LOC100783742 (RRM domain-containing protein) in Glycine max

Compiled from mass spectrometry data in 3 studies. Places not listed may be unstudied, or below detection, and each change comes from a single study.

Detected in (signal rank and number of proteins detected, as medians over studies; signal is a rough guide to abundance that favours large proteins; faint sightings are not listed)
* leaf  rank 1800 of 7200 (1 study)
* alternative protein food  rank 3000 of 4300 (1 study)
* root  rank 3700 of 5500 (1 study)